# PPAT (Amidophosphoribosyltransferase), Chlorocebus sabaeus [A0A0D9QYE6]

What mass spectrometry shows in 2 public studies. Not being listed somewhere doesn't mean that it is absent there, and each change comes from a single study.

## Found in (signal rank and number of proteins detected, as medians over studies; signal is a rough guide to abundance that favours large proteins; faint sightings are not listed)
- COS-7 cells | no. 1500 of 7900 (1 study)
- Vero E6 cells (Chlorocebus sabaeus with Severe acute respiratory syndrome coronavirus 2) | no. 2400 of 6100 (1 study)
- Vero E6 cells | no. 2700 of 6100 (1 study)